**Proteome of the ancestral Desulfovibrio vulgaris and Methanococcus maripaludis coculture [1-270 of 2974]**

The sulfate-reducing bacterium Desulfovibrio vulgaris Hildenborough and the hydrogenotrophic methanogen Methanococcus maripaludis S2 were grown together anaerobically as a syntrophic pair. In this partnership the bacterium oxidizes organic substrates and passes hydrogen or formate to the archaeon, which uses them to make methane. This is the ancestral coculture from which evolved lines were derived. Cells were harvested in stationary phase, lysed by sonication and digested as whole lysates.

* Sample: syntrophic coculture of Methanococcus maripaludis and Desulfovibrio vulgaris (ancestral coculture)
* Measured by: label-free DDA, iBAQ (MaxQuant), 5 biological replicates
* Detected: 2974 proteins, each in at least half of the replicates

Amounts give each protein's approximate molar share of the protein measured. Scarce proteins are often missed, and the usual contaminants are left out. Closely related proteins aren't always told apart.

1. HMmA, Archaeal histone A from Methanococcus maripaludis; 24000 ppm
2. aprA, Adenylyl-sulphate reductase, alpha subunit from Nitratidesulfovibrio vulgaris; 23000 ppm
3. mer, 5,10-methylenetetrahydromethanopterin reductase from Methanococcus maripaludis; 22000 ppm
4. DVU_2108, MTH1175-like domain family protein from Nitratidesulfovibrio vulgaris; 20000 ppm
5. DVU_3384, Zinc resistance-associated protein homolog from Nitratidesulfovibrio vulgaris; 18000 ppm
6. mtd, F420-dependent methylenetetrahydromethanopterin dehydrogenase from Methanococcus maripaludis; 17000 ppm
7. mcrG, Methyl-coenzyme M reductase subunit gamma from Methanococcus maripaludis; 16000 ppm
8. DVU_1422, OmpA family protein from Nitratidesulfovibrio vulgaris; 16000 ppm
9. mcrA, Methyl-coenzyme M reductase subunit alpha from Methanococcus maripaludis; 16000 ppm
10. slp, S-layer protein from Methanococcus maripaludis; 15000 ppm
11. mcrB, Methyl-coenzyme M reductase subunit beta from Methanococcus maripaludis; 14000 ppm
12. ppaC, Pyrophosphate phospho-hydrolase from Nitratidesulfovibrio vulgaris; 11000 ppm
13. sat, Sulfate adenylyltransferase from Nitratidesulfovibrio vulgaris; 11000 ppm
14. HMmB, Archaeal histone B from Methanococcus maripaludis; 9400 ppm
15. groEL, Chaperonin GroEL from Nitratidesulfovibrio vulgaris; 9300 ppm
16. MMP0076, TRAM domain-containing protein from Methanococcus maripaludis; 9300 ppm
17. groES, Co-chaperonin GroES from Nitratidesulfovibrio vulgaris; 9000 ppm
18. poR, Pyruvate:ferredoxin oxidoreductase from Nitratidesulfovibrio vulgaris; 8800 ppm
19. dsvB, Sulfite reductase, dissimilatory-type subunit beta from Nitratidesulfovibrio vulgaris; 8800 ppm
20. hup-4, DNA-binding protein HU from Nitratidesulfovibrio vulgaris; 8500 ppm
21. DVU_2109, Iron-sulfur cluster carrier protein from Nitratidesulfovibrio vulgaris; 8100 ppm
22. AAS95279.1, conserved hypothetical protein from Desulfovibrio vulgaris; 7800 ppm
23. tuf, Elongation factor Tu from Nitratidesulfovibrio vulgaris; 7600 ppm
24. mtrH, Tetrahydromethanopterin S-methyltransferase subunit H from Methanococcus maripaludis; 7500 ppm
25. pal, Peptidoglycan-associated protein from Nitratidesulfovibrio vulgaris; 7200 ppm
26. DVU_0851, Uncharacterized protein from Nitratidesulfovibrio vulgaris; 7000 ppm
27. adk, Adenylate kinase from Nitratidesulfovibrio vulgaris; 7000 ppm
28. dsvD, Protein DsvD from Nitratidesulfovibrio vulgaris; 6800 ppm
29. aor, Aldehyde:ferredoxin oxidoreductase, tungsten-containing from Nitratidesulfovibrio vulgaris; 6700 ppm
30. hup-3, DNA-binding protein HU from Nitratidesulfovibrio vulgaris; 5700 ppm
31. DVU_2215, RNA-binding protein from Nitratidesulfovibrio vulgaris; 5500 ppm
32. DVU_0169, Oligopeptide/dipeptide ABC transporter, periplasmic oligopeptide/dipeptide-binding protein from Nitratidesulfovibrio vulgaris; 5500 ppm
33. DVU_2100, Universal stress protein family from Nitratidesulfovibrio vulgaris; 5400 ppm
34. hysA, Periplasmic from Nitratidesulfovibrio vulgaris; 5300 ppm
35. rpmD, Large ribosomal subunit protein uL30 from Nitratidesulfovibrio vulgaris; 5300 ppm
36. tuf, Elongation factor 1-alpha from Methanococcus maripaludis; 5300 ppm
37. atpA, ATP synthase subunit alpha from Nitratidesulfovibrio vulgaris; 5200 ppm
38. DVU_2105, Uncharacterized protein from Nitratidesulfovibrio vulgaris; 5000 ppm
39. hup-2, DNA-binding protein HU from Nitratidesulfovibrio vulgaris; 4600 ppm
40. ngr, Nigerythrin from Nitratidesulfovibrio vulgaris; 4500 ppm
41. fdhB1, F420-dependent formate dehydrogenase 1 subunit beta from Methanococcus maripaludis; 4400 ppm
42. MMP1299, Carbonic anhydrase from Methanococcus maripaludis; 4400 ppm
43. fdhC, Formate transporter from Methanococcus maripaludis; 4300 ppm
44. DVU_1375, DUF465 domain-containing protein from Nitratidesulfovibrio vulgaris; 4300 ppm
45. fruB, Coenzyme F420-reducing hydrogenase subunit beta from Methanococcus maripaludis; 4200 ppm
46. trx, Thioredoxin from Nitratidesulfovibrio vulgaris; 4100 ppm
47. DVU_2103, Iron-sulfur cluster-binding/ATPase domain protein from Nitratidesulfovibrio vulgaris; 3900 ppm
48. rpsP, Small ribosomal subunit protein bS16 from Nitratidesulfovibrio vulgaris; 3700 ppm
49. upp, Uracil phosphoribosyltransferase from Nitratidesulfovibrio vulgaris; 3700 ppm
50. DVU_1651, LapA_dom domain-containing protein from Nitratidesulfovibrio vulgaris; 3600 ppm
51. fruA, Coenzyme F420-reducing hydrogenase subunit alpha from Methanococcus maripaludis; 3600 ppm
52. fdhA1, F420-dependent formate dehydrogenase 1 subunit alpha from Methanococcus maripaludis; 3500 ppm
53. DVU_1030, Universal stress protein from Nitratidesulfovibrio vulgaris; 3500 ppm
54. vhuD, F420-non-reducing hydrogenase vhu iron-sulfur subunit D from Methanococcus maripaludis; 3300 ppm
55. glcD, Glycolate oxidase, subunit GlcD from Nitratidesulfovibrio vulgaris; 3200 ppm
56. DVU_0241, MTH1175-like domain family protein from Nitratidesulfovibrio vulgaris; 3100 ppm
57. hsp60, Chaperonin GroEL (Thermosome, HSP60 family) from Methanococcus maripaludis; 3000 ppm
58. DVU_2104, Iron-sulfur cluster-binding/ATPase domain protein from Nitratidesulfovibrio vulgaris; 3000 ppm
59. MMP1302, Selenium-binding protein from Methanococcus maripaludis; 3000 ppm
60. rpsG, Small ribosomal subunit protein uS7 from Nitratidesulfovibrio vulgaris; 3000 ppm
61. mtrA, Tetrahydromethanopterin S-methyltransferase subunit A from Methanococcus maripaludis; 3000 ppm
62. atpD, ATP synthase subunit beta from Nitratidesulfovibrio vulgaris; 2900 ppm
63. rpsE, Small ribosomal subunit protein uS5 from Nitratidesulfovibrio vulgaris; 2800 ppm
64. rpmC, Large ribosomal subunit protein uL29 from Nitratidesulfovibrio vulgaris; 2800 ppm
65. fwdC, Tungsten-containing formylmethanofuran dehydrogenase 2 subunit C from Methanococcus maripaludis; 2800 ppm
66. rpsD, Small ribosomal subunit protein uS4 from Nitratidesulfovibrio vulgaris; 2700 ppm
67. rpsQ, Small ribosomal subunit protein uS17 from Nitratidesulfovibrio vulgaris; 2700 ppm
68. DVU_0566, GAF domain protein from Nitratidesulfovibrio vulgaris; 2600 ppm
69. eno, Enolase from Nitratidesulfovibrio vulgaris; 2600 ppm
70. dnaK, Chaperone protein DnaK from Nitratidesulfovibrio vulgaris; 2600 ppm
71. rpsJ, Small ribosomal subunit protein uS10 from Nitratidesulfovibrio vulgaris; 2600 ppm
72. DVU_1612, ACT domain protein from Nitratidesulfovibrio vulgaris; 2600 ppm
73. mtrG, Tetrahydromethanopterin S-methyltransferase subunit G from Methanococcus maripaludis; 2500 ppm
74. rbr, Rubrerythrin from Nitratidesulfovibrio vulgaris; 2500 ppm
75. rplW, Large ribosomal subunit protein uL23 from Nitratidesulfovibrio vulgaris; 2500 ppm
76. hup-1, Integration host factor subunit alpha from Nitratidesulfovibrio vulgaris; 2400 ppm
77. DVU_1013, Type I secretion outer membrane protein, TolC family from Nitratidesulfovibrio vulgaris; 2400 ppm
78. DVU_0848, Heterodisulfide reductase, putative from Nitratidesulfovibrio vulgaris; 2300 ppm
79. DVU_0849, Heterodisulfide reductase, iron-sulfur-binding subunit, putative from Nitratidesulfovibrio vulgaris; 2300 ppm
80. rplV, Large ribosomal subunit protein uL22 from Nitratidesulfovibrio vulgaris; 2300 ppm
81. rpl13, Large ribosomal subunit protein uL13 from Methanococcus maripaludis; 2200 ppm
82. rplS, Large ribosomal subunit protein bL19 from Nitratidesulfovibrio vulgaris; 2200 ppm
83. DVU_3199, Nucleoid-associated protein DVU_3199 from Nitratidesulfovibrio vulgaris; 2200 ppm
84. rps28e, Small ribosomal subunit protein eS28 from Methanococcus maripaludis; 2200 ppm
85. rpsI, Small ribosomal subunit protein uS9 from Nitratidesulfovibrio vulgaris; 2200 ppm
86. hdrB2, H(2)/formate:CoB-CoM heterodisulfide,ferredoxin reductase subunit B2 from Methanococcus maripaludis; 2100 ppm
87. bfr, Bacterioferritin from Nitratidesulfovibrio vulgaris; 2100 ppm
88. aprB, Adenylylsulphate reductase, beta subunit from Nitratidesulfovibrio vulgaris; 2100 ppm
89. rplP, Large ribosomal subunit protein uL16 from Nitratidesulfovibrio vulgaris; 2000 ppm
90. DVU_0838, UPF0109 protein DVU_0838 from Nitratidesulfovibrio vulgaris; 2000 ppm
91. rpmI, Large ribosomal subunit protein bL35 from Nitratidesulfovibrio vulgaris; 1900 ppm
92. hdrC2, H(2)/formate:CoB-CoM heterodisulfide,ferredoxin reductase subunit C2 from Methanococcus maripaludis; 1900 ppm
93. rpl3, Large ribosomal subunit protein uL3 from Methanococcus maripaludis; 1900 ppm
94. rpl29, Large ribosomal subunit protein uL29 from Methanococcus maripaludis; 1900 ppm
95. rps19e, 30S ribosomal protein S19e from Methanococcus maripaludis; 1800 ppm
96. rps4, Small ribosomal subunit protein uS4 from Methanococcus maripaludis; 1800 ppm
97. rpl31e, Large ribosomal subunit protein eL31 from Methanococcus maripaludis; 1800 ppm
98. rpsL, Small ribosomal subunit protein uS12 from Nitratidesulfovibrio vulgaris; 1800 ppm
99. DVU_0799, Porin from Nitratidesulfovibrio vulgaris; 1800 ppm
100. dsvA, Sulfite reductase, dissimilatory-type subunit alpha from Nitratidesulfovibrio vulgaris; 1800 ppm
101. rps2, Small ribosomal subunit protein uS2 from Methanococcus maripaludis; 1800 ppm
102. gap-1, Glyceraldehyde-3-phosphate dehydrogenase from Nitratidesulfovibrio vulgaris; 1800 ppm
103. DVU_2247, Alkyl hydroperoxide reductase C from Nitratidesulfovibrio vulgaris; 1800 ppm
104. rpsO, Small ribosomal subunit protein uS15 from Nitratidesulfovibrio vulgaris; 1800 ppm
105. MMP1156, CMD domain-containing protein from Methanococcus maripaludis; 1700 ppm
106. rpsB, Small ribosomal subunit protein uS2 from Nitratidesulfovibrio vulgaris; 1700 ppm
107. rpl18e, Large ribosomal subunit protein eL18 from Methanococcus maripaludis; 1700 ppm
108. rpl19e, 50S ribosomal protein L19e from Methanococcus maripaludis; 1700 ppm
109. rplB, Large ribosomal subunit protein uL2 from Nitratidesulfovibrio vulgaris; 1700 ppm
110. DVU_0386, Amino acid ABC transporter, periplasmic amino acid-binding protein from Nitratidesulfovibrio vulgaris; 1700 ppm
111. rpsC, Small ribosomal subunit protein uS3 from Nitratidesulfovibrio vulgaris; 1700 ppm
112. rpsM, Small ribosomal subunit protein uS13 from Nitratidesulfovibrio vulgaris; 1600 ppm
113. DVU_0797, Outer membrane porin from Nitratidesulfovibrio vulgaris; 1600 ppm
114. cheW-2, Chemotaxis protein CheW from Nitratidesulfovibrio vulgaris; 1600 ppm
115. dfx, Desulfoferrodoxin from Nitratidesulfovibrio vulgaris; 1600 ppm
116. fwdB, Tungsten-containing formylmethanofuran dehydrogenase 2 subunit B from Methanococcus maripaludis; 1600 ppm
117. adkA, Adenylate kinase from Methanococcus maripaludis; 1600 ppm
118. ilvC, Ketol-acid reductoisomerase (NADP(+)) from Nitratidesulfovibrio vulgaris; 1600 ppm
119. rplY, Large ribosomal subunit protein bL25 from Nitratidesulfovibrio vulgaris; 1500 ppm
120. rpl32e, Large ribosomal subunit protein eL32 from Methanococcus maripaludis; 1500 ppm
121. rplD, Large ribosomal subunit protein uL4 from Nitratidesulfovibrio vulgaris; 1500 ppm
122. DVU_2442, Heat shock protein, Hsp20 family from Nitratidesulfovibrio vulgaris; 1500 ppm
123. fwdD, Tungsten containing formylmethanofuran dehydrogenase, subunit D from Methanococcus maripaludis; 1500 ppm
124. pfdB, Prefoldin subunit beta from Methanococcus maripaludis; 1500 ppm
125. rplI, Large ribosomal subunit protein bL9 from Nitratidesulfovibrio vulgaris; 1500 ppm
126. yajC, Sec translocon accessory complex subunit YajC from Nitratidesulfovibrio vulgaris; 1500 ppm
127. roO, Rubredoxin-oxygen oxidoreductase from Nitratidesulfovibrio vulgaris; 1500 ppm
128. rplT, Large ribosomal subunit protein bL20 from Nitratidesulfovibrio vulgaris; 1500 ppm
129. frr, Ribosome-recycling factor from Nitratidesulfovibrio vulgaris; 1500 ppm
130. DVU_0712, Amino acid ABC transporter, periplasmic-binding protein from Nitratidesulfovibrio vulgaris; 1400 ppm
131. rpl39e, Large ribosomal subunit protein eL39 from Methanococcus maripaludis; 1400 ppm
132. DVU_2370, Outer membrane protein OmpH, putative from Nitratidesulfovibrio vulgaris; 1400 ppm
133. pta, Phosphate acetyltransferase from Nitratidesulfovibrio vulgaris; 1400 ppm
134. acpP, Acyl carrier protein from Nitratidesulfovibrio vulgaris; 1400 ppm
135. rps8e, Small ribosomal subunit protein eS8 from Methanococcus maripaludis; 1400 ppm
136. nrfA, Cytochrome c nitrite reductase subunit NrfA from Nitratidesulfovibrio vulgaris; 1400 ppm
137. vhuA, F420-non-reducing hydrogenase subunit alpha from Methanococcus maripaludis; 1400 ppm
138. hysB, Cytochrome-c3 hydrogenase from Nitratidesulfovibrio vulgaris; 1400 ppm
139. hdrA, H(2)/formate:CoB-CoM heterodisulfide,ferredoxin reductase subunit A from Methanococcus maripaludis; 1400 ppm
140. rpsF, Small ribosomal subunit protein bS6 from Nitratidesulfovibrio vulgaris; 1400 ppm
141. DVU_0761, Lipoprotein, putative from Nitratidesulfovibrio vulgaris; 1400 ppm
142. rplU, Large ribosomal subunit protein bL21 from Nitratidesulfovibrio vulgaris; 1400 ppm
143. glnA, Glutamine synthetase from Methanococcus maripaludis; 1400 ppm
144. DVU_3084, Transcriptional regulator, putative from Nitratidesulfovibrio vulgaris; 1400 ppm
145. rplA, Large ribosomal subunit protein uL1 from Nitratidesulfovibrio vulgaris; 1400 ppm
146. rplL, Large ribosomal subunit protein bL12 from Nitratidesulfovibrio vulgaris; 1300 ppm
147. atpF, ATP synthase subunit b from Nitratidesulfovibrio vulgaris; 1300 ppm
148. DVU_3212, Pyridine nucleotide-disulfide oxidoreductase from Nitratidesulfovibrio vulgaris; 1300 ppm
149. rps15, Small ribosomal subunit protein uS15 from Methanococcus maripaludis; 1300 ppm
150. rpl22, Large ribosomal subunit protein uL22 from Methanococcus maripaludis; 1300 ppm
151. ftr, Formylmethanofuran--tetrahydromethanopterin formyltransferase from Methanococcus maripaludis; 1300 ppm
152. thiG, Thiazole synthase from Nitratidesulfovibrio vulgaris; 1300 ppm
153. DVU_0966, Amino acid ABC transporter, periplasmic amino acid-binding protein from Nitratidesulfovibrio vulgaris; 1300 ppm
154. DVU_3080, Transcriptional regulator, putative from Nitratidesulfovibrio vulgaris; 1300 ppm
155. rpsK, Small ribosomal subunit protein uS11 from Nitratidesulfovibrio vulgaris; 1300 ppm
156. DVU_2441, Heat shock protein, Hsp20 family from Nitratidesulfovibrio vulgaris; 1300 ppm
157. rps8, Small ribosomal subunit protein uS8 from Methanococcus maripaludis; 1300 ppm
158. rps9, Small ribosomal subunit protein uS9 from Methanococcus maripaludis; 1300 ppm
159. rpl4, Large ribosomal subunit protein uL4 from Methanococcus maripaludis; 1300 ppm
160. rpsR, Small ribosomal subunit protein bS18 from Nitratidesulfovibrio vulgaris; 1300 ppm
161. cbiKp, Sirohydrochlorin cobaltochelatase CbiKP from Nitratidesulfovibrio vulgaris; 1200 ppm
162. rplQ, Large ribosomal subunit protein bL17 from Nitratidesulfovibrio vulgaris; 1200 ppm
163. rps7, Small ribosomal subunit protein uS7 from Methanococcus maripaludis; 1200 ppm
164. cheY-2, Chemotaxis protein CheY from Nitratidesulfovibrio vulgaris; 1200 ppm
165. rpoA, DNA-directed RNA polymerase subunit alpha from Nitratidesulfovibrio vulgaris; 1200 ppm
166. slyD, Peptidyl-prolyl cis-trans isomerase from Methanococcus maripaludis; 1200 ppm
167. rpsZ, Small ribosomal subunit protein uS14 from Nitratidesulfovibrio vulgaris; 1200 ppm
168. ald, Alanine dehydrogenase from Methanococcus maripaludis; 1200 ppm
169. rps19, Small ribosomal subunit protein uS19 from Methanococcus maripaludis; 1200 ppm
170. glnB, Nitrogen regulatory protein P-II from Methanococcus maripaludis; 1200 ppm
171. DVU_0780, ATP synthase F0, B subunit, putative from Nitratidesulfovibrio vulgaris; 1200 ppm
172. DVU_0979, DAK1 domain protein from Nitratidesulfovibrio vulgaris; 1200 ppm
173. rpsA, 30S ribosomal protein S1 from Nitratidesulfovibrio vulgaris; 1200 ppm
174. rpl5, Large ribosomal subunit protein uL5 from Methanococcus maripaludis; 1200 ppm
175. yfiA, Ribosome hibernation promoting factor from Nitratidesulfovibrio vulgaris; 1200 ppm
176. rpsH, Small ribosomal subunit protein uS8 from Nitratidesulfovibrio vulgaris; 1100 ppm
177. DVU_3028, Glycolate oxidase iron-sulfur subunit from Nitratidesulfovibrio vulgaris; 1100 ppm
178. qrcB, Menaquinone reductase, molybdopterin-binding-like subunit from Nitratidesulfovibrio vulgaris; 1100 ppm
179. rplM, Large ribosomal subunit protein uL13 from Nitratidesulfovibrio vulgaris; 1100 ppm
180. MMP0736, Conserved hypothetical archaeal protein from Methanococcus maripaludis; 1100 ppm
181. DVU_2572, Ferrous iron transport protein A, putative from Nitratidesulfovibrio vulgaris; 1100 ppm
182. DVU_1238, Amino acid ABC transporter, periplasmic amino acid-binding protein from Nitratidesulfovibrio vulgaris; 1100 ppm
183. fwdA, Tungsten containing formylmethanofuran dehydrogenase, subunit A from Methanococcus maripaludis; 1100 ppm
184. glyA, Serine hydroxymethyltransferase from Nitratidesulfovibrio vulgaris; 1100 ppm
185. rpl11, Large ribosomal subunit protein uL11 from Methanococcus maripaludis; 1100 ppm
186. rps17e, Small ribosomal subunit protein eS17 from Methanococcus maripaludis; 1100 ppm
187. DVU_2427, Uncharacterized protein from Nitratidesulfovibrio vulgaris; 1100 ppm
188. rpsT, Small ribosomal subunit protein bS20 from Nitratidesulfovibrio vulgaris; 1100 ppm
189. DVU_0995, ThiJ/PfpI family protein from Nitratidesulfovibrio vulgaris; 1100 ppm
190. rps3ae, Small ribosomal subunit protein eS1 from Methanococcus maripaludis; 1000 ppm
191. rps4e, Small ribosomal subunit protein eS4 from Methanococcus maripaludis; 1000 ppm
192. DVU_2652, Uncharacterized protein from Nitratidesulfovibrio vulgaris; 1000 ppm
193. DVU_2973, Integration host factor, beta subunit from Nitratidesulfovibrio vulgaris; 1000 ppm
194. cyf, Cytochrome c-553 from Nitratidesulfovibrio vulgaris; 1000 ppm
195. DVU_1382, HesB family selenoprotein from Nitratidesulfovibrio vulgaris; 1000 ppm
196. DVU_1537, Lipoprotein, putative from Nitratidesulfovibrio vulgaris; 1000 ppm
197. rpl24, Large ribosomal subunit protein uL24 from Methanococcus maripaludis; 1000 ppm
198. clpB, Chaperone protein ClpB from Nitratidesulfovibrio vulgaris; 1000 ppm
199. rplF, Large ribosomal subunit protein uL6 from Nitratidesulfovibrio vulgaris; 1000 ppm
200. DVU_3033, Iron-sulfur cluster-binding protein from Nitratidesulfovibrio vulgaris; 980 ppm
201. rpl14, Large ribosomal subunit protein uL14 from Methanococcus maripaludis; 980 ppm
202. rpl23, Large ribosomal subunit protein uL23 from Methanococcus maripaludis; 970 ppm
203. rplE, Large ribosomal subunit protein uL5 from Nitratidesulfovibrio vulgaris; 970 ppm
204. argG, Argininosuccinate synthase from Nitratidesulfovibrio vulgaris; 960 ppm
205. rpmA, Large ribosomal subunit protein bL27 from Nitratidesulfovibrio vulgaris; 960 ppm
206. DVU_2428, Lipoprotein, putative from Nitratidesulfovibrio vulgaris; 950 ppm
207. rpl1, Large ribosomal subunit protein uL1 from Methanococcus maripaludis; 950 ppm
208. DVU_0620, Endoribonuclease, L-PSP family from Nitratidesulfovibrio vulgaris; 950 ppm
209. DVU_0850, Heterodisulfide reductase, transmembrane subunit, putative from Nitratidesulfovibrio vulgaris; 940 ppm
210. DVU_1067, Membrane protein, Bmp family from Nitratidesulfovibrio vulgaris; 940 ppm
211. rps27e, 30S ribosomal protein S27e from Methanococcus maripaludis; 940 ppm
212. mch, Methenyltetrahydromethanopterin cyclohydrolase from Methanococcus maripaludis; 940 ppm
213. rpl37ae, Large ribosomal subunit protein eL43 from Methanococcus maripaludis; 940 ppm
214. DVU_0266, Uncharacterized protein from Nitratidesulfovibrio vulgaris; 940 ppm
215. rps17, Small ribosomal subunit protein uS17 from Methanococcus maripaludis; 940 ppm
216. rps11, Small ribosomal subunit protein uS11 from Methanococcus maripaludis; 920 ppm
217. thiC, Thiamine biosynthesis protein ThiC from Nitratidesulfovibrio vulgaris; 920 ppm
218. DVU_0264, Ferredoxin, 4Fe-4S, putative from Nitratidesulfovibrio vulgaris; 910 ppm
219. MMP0407, Conserved hypothetical archaeal protein with 2 CBS domains from Methanococcus maripaludis; 910 ppm
220. rpl15e, Large ribosomal subunit protein eL15 from Methanococcus maripaludis; 910 ppm
221. DVU_2291, Carbon monoxide-induced hydrogenase CooH, putative from Nitratidesulfovibrio vulgaris; 910 ppm
222. rplR, Large ribosomal subunit protein uL18 from Nitratidesulfovibrio vulgaris; 910 ppm
223. htpG, Chaperone protein HtpG from Nitratidesulfovibrio vulgaris; 900 ppm
224. MMP1646, Conserved hypothetical archaeal protein from Methanococcus maripaludis; 900 ppm
225. ppiB-2, Peptidyl-prolyl cis-trans isomerase from Nitratidesulfovibrio vulgaris; 900 ppm
226. asd, Aspartate-semialdehyde dehydrogenase from Nitratidesulfovibrio vulgaris; 890 ppm
227. rpl18a, Large ribosomal subunit protein eL20 from Methanococcus maripaludis; 880 ppm
228. rplJ, Large ribosomal subunit protein uL10 from Nitratidesulfovibrio vulgaris; 880 ppm
229. ackA, Acetate kinase from Nitratidesulfovibrio vulgaris; 880 ppm
230. fruG, Coenzyme F420-reducing hydrogenase subunit gamma from Methanococcus maripaludis; 880 ppm
231. rpl30, Large ribosomal subunit protein uL30 from Methanococcus maripaludis; 870 ppm
232. rps5, Small ribosomal subunit protein uS5 from Methanococcus maripaludis; 860 ppm
233. MMP0585, Universal stress protein (Usp) from Methanococcus maripaludis; 850 ppm
234. tpX, Thiol peroxidase from Nitratidesulfovibrio vulgaris; 850 ppm
235. DVU_2774, CBS domain protein/ACT domain protein from Nitratidesulfovibrio vulgaris; 840 ppm
236. DVU_0682, DNA-binding protein, putative from Nitratidesulfovibrio vulgaris; 840 ppm
237. DVU_1597, Sulfite reductase, assimilatory-type from Nitratidesulfovibrio vulgaris; 840 ppm
238. rps24e, Small ribosomal subunit protein eS24 from Methanococcus maripaludis; 830 ppm
239. metK, S-adenosylmethionine synthase from Nitratidesulfovibrio vulgaris; 830 ppm
240. atpG, ATP synthase gamma chain from Nitratidesulfovibrio vulgaris; 820 ppm
241. rps12, Small ribosomal subunit protein uS12 from Methanococcus maripaludis; 810 ppm
242. azoR, FMN-dependent NADH:quinone oxidoreductase from Nitratidesulfovibrio vulgaris; 810 ppm
243. cpoB, Cell division coordinator CpoB from Nitratidesulfovibrio vulgaris; 790 ppm
244. DVU_0891, Aminotransferase from Nitratidesulfovibrio vulgaris; 790 ppm
245. tig, Trigger factor from Nitratidesulfovibrio vulgaris; 780 ppm
246. cooF, Iron-sulfur protein CooF from Nitratidesulfovibrio vulgaris; 780 ppm
247. DVU_1468, Periplasmic serine endoprotease DegP-like from Nitratidesulfovibrio vulgaris; 780 ppm
248. DVU_1833, Phosphoenolpyruvate synthase from Nitratidesulfovibrio vulgaris; 780 ppm
249. rps6e, Small ribosomal subunit protein eS6 from Methanococcus maripaludis; 770 ppm
250. ilvC, Ketol-acid reductoisomerase (NADP(+)) from Methanococcus maripaludis; 770 ppm
251. rpmB, Large ribosomal subunit protein bL28 from Nitratidesulfovibrio vulgaris; 770 ppm
252. DVU_0893, Universal stress protein family from Nitratidesulfovibrio vulgaris; 770 ppm
253. DVU_2251, DNA-binding protein from Nitratidesulfovibrio vulgaris; 760 ppm
254. DVU_0276, DUF302 domain-containing protein from Nitratidesulfovibrio vulgaris; 760 ppm
255. DVU_1843, Tetratricopeptide repeat protein from Nitratidesulfovibrio vulgaris; 760 ppm
256. rpl15, Large ribosomal subunit protein uL15 from Methanococcus maripaludis; 760 ppm
257. rpl18, Large ribosomal subunit protein uL18 from Methanococcus maripaludis; 760 ppm
258. DVU_0341, 3-deoxy-D-manno-octulosonate cytidylyltransferase from Nitratidesulfovibrio vulgaris; 750 ppm
259. rpl10e, Large ribosomal subunit protein uL16 from Methanococcus maripaludis; 750 ppm
260. glnH, Glutamine ABC transporter, periplasmic glutamine-binding protein from Nitratidesulfovibrio vulgaris; 740 ppm
261. dapL, LL-diaminopimelate aminotransferase from Nitratidesulfovibrio vulgaris; 740 ppm
262. or900, Tetrahydromethanopterin S-methyltransferase subunit A from Methanococcus maripaludis; 740 ppm
263. tsf, Elongation factor Ts from Nitratidesulfovibrio vulgaris; 740 ppm
264. DVU_2201, Alcohol dehydrogenase, iron-containing from Nitratidesulfovibrio vulgaris; 740 ppm
265. fusA, Elongation factor G from Nitratidesulfovibrio vulgaris; 740 ppm
266. putA, Bifunctional protein PutA from Nitratidesulfovibrio vulgaris; 740 ppm
267. psmA, Proteasome subunit alpha from Methanococcus maripaludis; 730 ppm
268. MMP0252, Uncharacterized protein from Methanococcus maripaludis; 730 ppm
269. hemL, Glutamate-1-semialdehyde 2,1-aminomutase from Nitratidesulfovibrio vulgaris; 730 ppm
270. DVU_0261, Universal stress protein family from Nitratidesulfovibrio vulgaris; 730 ppm

Abundant proteins from both partners share the top of the list: archaeal histones and the methanogenesis enzymes Mer, Mtd and methyl-coenzyme M reductase from the methanogen, and adenylyl-sulfate reductase, sulfate adenylyltransferase and dissimilatory sulfite reductase from the bacterium. Because both organisms are in one lysate, each protein's rank also depends on how many cells of each species the culture held.